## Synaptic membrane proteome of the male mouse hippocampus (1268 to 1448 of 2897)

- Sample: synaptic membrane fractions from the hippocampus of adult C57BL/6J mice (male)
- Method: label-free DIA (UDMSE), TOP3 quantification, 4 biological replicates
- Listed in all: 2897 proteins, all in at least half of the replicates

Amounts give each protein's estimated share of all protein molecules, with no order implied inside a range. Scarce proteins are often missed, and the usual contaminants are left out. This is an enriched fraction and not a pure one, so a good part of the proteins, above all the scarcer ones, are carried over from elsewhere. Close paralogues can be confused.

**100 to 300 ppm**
- Abcb7 (Iron-sulfur clusters transporter ABCB7, mitochondrial)	annotated in: mitochondrion
- Ablim3 (Actin-binding LIM protein 3)	annotated in: cytoplasm
- Acad8 (Isobutyryl-CoA dehydrogenase, mitochondrial)	annotated in: mitochondrion
- Acadsb (Short/branched chain specific acyl-CoA dehydrogenase, mitochondrial)	annotated in: mitochondrion
- Acsl1 (Long-chain-fatty-acid--CoA ligase 1)	annotated in: mitochondrion and peroxisome
- Adck1 (AarF domain-containing protein kinase 1)	annotated in: mitochondrion
- Adcy5 (Adenylate cyclase type 5)	annotated in: cell membrane and cell projection
- Adcyap1r1 (Pituitary adenylate cyclase-activating polypeptide type I receptor)	annotated in: cell membrane
- Adgrv1 (Adhesion G-protein coupled receptor V1)	annotated in: cell membrane and cell projection
- Agfg1 (Arf-GAP domain and FG repeat-containing protein 1)	annotated in: nucleus and cytoplasmic vesicle
- Ank1 (Ankyrin-1)	annotated in: cytoplasm and cytoskeleton
- Armc1 (Armadillo repeat-containing protein 1)	annotated in: cytoplasm and mitochondrion
- Arpc3 (Actin-related protein 2/3 complex subunit 3)	annotated in: cytoplasm and cytoskeleton
- Atic (Bifunctional purine biosynthesis protein ATIC)	annotated in: cytoplasm and cytosol
- Atm (Serine-protein kinase ATM)	annotated in: nucleus and cytoplasmic vesicle
- Atp2a1 (Sarcoplasmic/endoplasmic reticulum calcium ATPase 1)	annotated in: endoplasmic reticulum and sarcoplasmic reticulum membrane
- Atp4a (Potassium-transporting ATPase alpha chain 1)	annotated in: apical cell membrane
- Atp9a (Probable phospholipid-transporting ATPase IIA)	annotated in: early endosome membrane and recycling endosome membrane
- Bltp1 (Bridge-like lipid transfer protein family member 1)	annotated in: cell membrane and endoplasmic reticulum
- Bltp2 (Bridge-like lipid transfer protein family member 2)	annotated in: cell membrane and endoplasmic reticulum
- Brca1 (Breast cancer type 1 susceptibility protein homolog)	annotated in: nucleus and chromosome
- Btbd17 (BTB/POZ domain-containing protein 17)	annotated in: secreted
- Cacna1b (Voltage-dependent N-type calcium channel subunit alpha-1B)	annotated in: membrane
- Calb1 (Calbindin)
- Camlg (Guided entry of tail-anchored proteins factor CAMLG)	annotated in: endoplasmic reticulum
- Capn5 (Calpain-5)
- Ccdc136 (Coiled-coil domain-containing protein 136)	annotated in: cytoplasmic vesicle and secretory vesicle
- Ccdc88a (Girdin)	annotated in: cell membrane and cytoplasm
- Ccnb3 (G2/mitotic-specific cyclin-B3)	annotated in: nucleus
- Cd38 (ADP-ribosyl cyclase/cyclic ADP-ribose hydrolase 1)	annotated in: membrane
- Cdkl5 (Cyclin-dependent kinase-like 5)	annotated in: nucleus and cytoplasm
- Cep152 (Centrosomal protein of 152 kDa)	annotated in: cytoplasm and cytoskeleton
- Cep170 (Centrosomal protein of 170 kDa)	annotated in: cytoplasm and cytoskeleton
- Chd1 (Chromodomain-helicase-DNA-binding protein 1)	annotated in: nucleus and cytoplasm
- Chd8 (Chromodomain-helicase-DNA-binding protein 8)	annotated in: nucleus
- Cisd2 (CDGSH iron-sulfur domain-containing protein 2)	annotated in: endoplasmic reticulum and mitochondrion
- Cisd3 (CDGSH iron-sulfur domain-containing protein 3, mitochondrial)	annotated in: mitochondrion
- Clip2 (CAP-Gly domain-containing linker protein 2)	annotated in: cytoplasm and cytoskeleton
- Clstn1 (Calsyntenin-1)	annotated in: postsynaptic cell membrane and endoplasmic reticulum
- Creld1 (Protein disulfide isomerase Creld1)	annotated in: membrane
- Csmd1 (CUB and sushi domain-containing protein 1)	annotated in: membrane
- Cyth2 (Cytohesin-2)	annotated in: cell membrane and cytoplasm
- Dag1 (Dystroglycan 1)	annotated in: secreted and extracellular space
- Ddah1 (N(G),N(G)-dimethylarginine dimethylaminohydrolase 1)
- Ddost (Dolichyl-diphosphooligosaccharide--protein glycosyltransferase 48 kDa subunit)	annotated in: endoplasmic reticulum
- Ddx5 (Probable ATP-dependent RNA helicase DDX5)	annotated in: nucleus and nucleolus
- Dnajb1 (DnaJ homolog subfamily B member 1)	annotated in: cytoplasm and nucleus
- Dock10 (Dedicator of cytokinesis protein 10)	annotated in: nucleus and cytoplasm
- Dusp3 (Dual specificity protein phosphatase 3)	annotated in: nucleus and cytoplasm
- Dync1li2 (Cytoplasmic dynein 1 light intermediate chain 2)	annotated in: cytoplasm and cytoskeleton
- Dync2h1 (Cytoplasmic dynein 2 heavy chain 1)	annotated in: cytoplasm and cytoskeleton
- Eci2 (Enoyl-CoA delta isomerase 2)	annotated in: mitochondrion and peroxisome
- Emb (Embigin)	annotated in: cell membrane and synapse
- Enah (Protein enabled homolog)	annotated in: cytoplasm and cytoskeleton
- Enpp6 (Glycerophosphocholine cholinephosphodiesterase ENPP6)	annotated in: cell membrane
- Epb41l2 (Band 4.1-like protein 2)	annotated in: cytoplasm and cytoskeleton
- Eppk1 (Epiplakin)	annotated in: cytoplasm and cytoskeleton
- Eps15l1 (Epidermal growth factor receptor substrate 15-like 1)	annotated in: cell membrane and nucleus
- Eps8l2 (Epidermal growth factor receptor kinase substrate 8-like protein 2)	annotated in: cytoplasm and cell projection
- Erlin1 (Erlin-1)	annotated in: endoplasmic reticulum
- Erlin2 (Erlin-2)	annotated in: endoplasmic reticulum
- Exoc3 (Exocyst complex component 3)	annotated in: cytoplasm and perinuclear region
- Fabp5 (Fatty acid-binding protein 5)	annotated in: cytoplasm and nucleus
- Fabp7 (Fatty acid-binding protein, brain)	annotated in: cytoplasm
- Faim2 (Protein lifeguard 2)	annotated in: cell membrane and membrane raft
- Fam163b (Protein FAM163B)	annotated in: membrane
- Fam81a (Protein FAM81A)	annotated in: postsynaptic density and cytoplasm
- Fat2 (Protocadherin Fat 2)	annotated in: cell membrane and cell junction
- Fkbp1a (Peptidyl-prolyl cis-trans isomerase FKBP1A)	annotated in: cytoplasm and cytosol
- Frmpd4 (FERM and PDZ domain-containing protein 4)	annotated in: cell projection and dendritic spine
- Gabra2 (Gamma-aminobutyric acid receptor subunit alpha-2)	annotated in: postsynaptic cell membrane and cell membrane
- Gabra5 (Gamma-aminobutyric acid receptor subunit alpha-5)	annotated in: postsynaptic cell membrane and cell membrane
- Gabrb1 (Gamma-aminobutyric acid receptor subunit beta-1)	annotated in: postsynaptic cell membrane and cell membrane
- Gnai3 (Guanine nucleotide-binding protein G(i) subunit alpha-3)	annotated in: cytoplasm and cell membrane
- Gnb4 (Guanine nucleotide-binding protein subunit beta-4)
- Gng4 (Guanine nucleotide-binding protein G(I)/G(S)/G(O) subunit gamma-4)	annotated in: cell membrane
- Gsn (Gelsolin)	annotated in: cytoplasm and cytoskeleton
- H1-5 (Histone H1.5)	annotated in: nucleus and chromosome
- H2az2 (Histone H2A.V)	annotated in: nucleus and chromosome
- Hcn2 (Potassium/sodium hyperpolarization-activated cyclic nucleotide-gated channel 2)	annotated in: cell membrane
- Hnrnpl (Heterogeneous nuclear ribonucleoprotein L)	annotated in: nucleus and nucleoplasm
- Homer2 (Homer protein homolog 2)	annotated in: cytoplasm and cell membrane
- Hpcal1 (Hippocalcin-like protein 1)	annotated in: membrane
- Hsd17b8 ((3R)-3-hydroxyacyl-CoA dehydrogenase)	annotated in: mitochondrion
- Hspa1a (Heat shock 70 kDa protein 1A)	annotated in: cytoplasm and nucleus
- Igsf21 (Immunoglobulin superfamily member 21)	annotated in: postsynaptic cell membrane
- Impa1 (Inositol monophosphatase 1)	annotated in: cytoplasm
- Kcna1 (Potassium voltage-gated channel subfamily A member 1)	annotated in: cell membrane and cell projection
- Kcnb1 (Potassium voltage-gated channel subfamily B member 1)	annotated in: cell membrane and perikaryon
- L2hgdh (L-2-hydroxyglutarate dehydrogenase, mitochondrial)	annotated in: mitochondrion
- Lap3 (Cytosol aminopeptidase)	annotated in: cytoplasm
- Lmbrd2 (G-protein coupled receptor-associated protein LMBRD2)	annotated in: cell membrane
- Lmnb2 (Lamin-B2)	annotated in: nucleus
- Lrrc4b (Leucine-rich repeat-containing protein 4B)	annotated in: membrane and presynaptic cell membrane
- Lrrc59 (Leucine-rich repeat-containing protein 59)	annotated in: microsome membrane and endoplasmic reticulum
- M6pr (Cation-dependent mannose-6-phosphate receptor)	annotated in: lysosome
- Map2k1 (Dual specificity mitogen-activated protein kinase kinase 1)	annotated in: cytoplasm and cytoskeleton
- Matr3 (Matrin-3)	annotated in: nucleus
- Me3 (NADP-dependent malic enzyme, mitochondrial)	annotated in: mitochondrion
- Mmut (Methylmalonyl-CoA mutase, mitochondrial)	annotated in: mitochondrion and cytoplasm
- Mrpl12 (Large ribosomal subunit protein bL12m)	annotated in: mitochondrion
- Myo5b (Unconventional myosin-Vb)	annotated in: cytoplasm
- Myo6 (Unconventional myosin-VI)	annotated in: Golgi and nucleus
- Nars1 (Asparagine--tRNA ligase, cytoplasmic)	annotated in: cytoplasm
- Nedd4l (E3 ubiquitin-protein ligase NEDD4-like)	annotated in: cytoplasm and Golgi
- Nfs1 (Cysteine desulfurase)	annotated in: mitochondrion
- Nipsnap2 (Protein NipSnap homolog 2)	annotated in: mitochondrion and cytoplasm
- Nlgn1 (Neuroligin-1)	annotated in: cell membrane and postsynaptic density
- Nlgn2 (Neuroligin-2)	annotated in: cell membrane and postsynaptic cell membrane
- Npepps (Puromycin-sensitive aminopeptidase)	annotated in: cytoplasm and cytosol
- Nrp1 (Neuropilin-1)	annotated in: mitochondrion and cell membrane
- Nrxn2 (Neurexin-2)	annotated in: presynaptic cell membrane
- Nucb1 (Nucleobindin-1)	annotated in: Golgi and cytoplasm
- Numa1 (Nuclear mitotic apparatus protein 1)	annotated in: nucleus and nucleoplasm
- Numbl (Numb-like protein)	annotated in: cytoplasm
- Oat (Ornithine aminotransferase, mitochondrial)	annotated in: mitochondrion
- Osbpl8 (Oxysterol-binding protein-related protein 8)	annotated in: endoplasmic reticulum and nucleus
- Pak5 (Serine/threonine-protein kinase PAK 5)	annotated in: mitochondrion and cytoplasm
- Pde4dip (Myomegalin)	annotated in: cytoplasm and cytoskeleton
- Pfn2 (Profilin-2)	annotated in: cytoplasm and cytoskeleton
- Phyhipl (Phytanoyl-CoA hydroxylase-interacting protein-like)
- Pip5k1c (Phosphatidylinositol 4-phosphate 5-kinase type-1 gamma)	annotated in: cell membrane and endomembrane system
- Plxnb1 (Plexin-B1)	annotated in: cell membrane
- Pmpcb (Mitochondrial-processing peptidase subunit beta)	annotated in: mitochondrion
- Ppa2 (Inorganic pyrophosphatase 2, mitochondrial)	annotated in: mitochondrion
- Ppid (Peptidyl-prolyl cis-trans isomerase D)	annotated in: cytoplasm and nucleus
- Ppm1e (Protein phosphatase 1E)	annotated in: nucleus and cytoplasm
- Ppp2r1b (Serine/threonine-protein phosphatase 2A 65 kDa regulatory subunit A beta isoform)
- Praf2 (PRA1 family protein 2)	annotated in: endosome membrane
- Psmc1 (26S proteasome regulatory subunit 4)	annotated in: cytoplasm and nucleus
- Ptn (Pleiotrophin)	annotated in: secreted
- Ptpn5 (Tyrosine-protein phosphatase non-receptor type 5)	annotated in: endoplasmic reticulum and cytoplasm
- Ptpra (Receptor-type tyrosine-protein phosphatase alpha)	annotated in: cell membrane and cell junction
- Rab11fip5 (Rab11 family-interacting protein 5)	annotated in: cytoplasm and recycling endosome membrane
- Rab31 (Ras-related protein Rab-31)	annotated in: early endosome and Golgi
- Rbmxl1 (RNA binding motif protein, X-linked-like-1)	annotated in: nucleus
- Rdx (Radixin)	annotated in: cell membrane and cytoplasm
- Rock2 (Rho-associated protein kinase 2)	annotated in: cytoplasm and cell membrane
- Rp1l1 (Retinitis pigmentosa 1-like 1 protein)	annotated in: cytoplasm and cytoskeleton
- Rpl34 (Large ribosomal subunit protein eL34)	annotated in: cytoplasm and cytosol
- Rpl36 (Large ribosomal subunit protein eL36)	annotated in: cytoplasm and cytosol
- Rps13 (Small ribosomal subunit protein uS15)	annotated in: cytoplasm and nucleus
- Rps24 (Small ribosomal subunit protein eS24)	annotated in: cytoplasm and nucleus
- Rps25 (Small ribosomal subunit protein eS25)	annotated in: cytoplasm
- Rtcb (RNA-splicing ligase RtcB homolog)	annotated in: nucleus and cytoplasm
- Sacs (Sacsin)	annotated in: cytoplasm
- Sclt1 (Sodium channel and clathrin linker 1)	annotated in: cytoplasm and cytoskeleton
- Scn3b (Sodium channel regulatory subunit beta-3)	annotated in: cell membrane
- Sh3glb2 (Endophilin-B2)	annotated in: cytoplasm
- Slc16a1 (Monocarboxylate transporter 1)	annotated in: cell membrane and basolateral cell membrane
- Slc1a1 (Excitatory amino acid transporter 3)	annotated in: cell membrane and apical cell membrane
- Slc1a4 (Neutral amino acid transporter A)	annotated in: membrane and melanosome
- Slc30a9 (Proton-coupled zinc antiporter SLC30A9, mitochondrial)	annotated in: mitochondrion and nucleus
- Slc4a1 (Band 3 anion transport protein)	annotated in: cell membrane and basolateral cell membrane
- Slc9a7 (Sodium/hydrogen exchanger 7)	annotated in: Golgi and recycling endosome membrane
- Slmap (Sarcolemmal membrane-associated protein)	annotated in: cell membrane and sarcolemma
- Smap1 (Stromal membrane-associated protein 1)	annotated in: cell membrane
- Snta1 (Alpha-1-syntrophin)	annotated in: cell membrane and sarcolemma
- Sort1 (Sortilin)	annotated in: Golgi and endosome membrane
- Srgap2 (SLIT-ROBO Rho GTPase-activating protein 2)	annotated in: cell membrane and cell projection
- Strn3 (Striatin-3)	annotated in: cytoplasm and membrane
- Syt12 (Synaptotagmin-12)	annotated in: cytoplasmic vesicle and secretory vesicle
- Syt5 (Synaptotagmin-5)	annotated in: cytoplasmic vesicle and secretory vesicle
- Tardbp (TAR DNA-binding protein 43)	annotated in: nucleus and cytoplasm
- Tcea1 (Transcription elongation factor A protein 1)	annotated in: nucleus
- Tceal5 (Transcription elongation factor A protein-like 5)	annotated in: nucleus
- Tex15 (Testis-expressed protein 15)	annotated in: cytoplasm and nucleus
- Timm10 (Mitochondrial import inner membrane translocase subunit Tim10)	annotated in: mitochondrion
- Timmdc1 (Complex I assembly factor TIMMDC1, mitochondrial)	annotated in: mitochondrion
- Tjp1 (Tight junction protein 1)	annotated in: cell membrane and cell junction
- Trank1 (TPR and ankyrin repeat-containing protein 1)
- Triobp (TRIO and F-actin-binding protein)	annotated in: nucleus and cytoplasm
- Tsc1 (Hamartin)	annotated in: lysosome and cytoplasm
- Tst (Thiosulfate sulfurtransferase)	annotated in: mitochondrion
- Txndc5 (Thioredoxin domain-containing protein 5)	annotated in: endoplasmic reticulum
- Tyk2 (Non-receptor tyrosine-protein kinase TYK2)
- Vps33a (Vacuolar protein sorting-associated protein 33A)	annotated in: cytoplasmic vesicle and late endosome membrane
- Wdr47 (WD repeat-containing protein 47)	annotated in: cytoplasm and cytoskeleton
- Wdr48 (WD repeat-containing protein 48)	annotated in: nucleus and cytoplasm
- Wdr7 (WD repeat-containing protein 7)
- Zfp292 (Zinc finger protein 292)	annotated in: nucleus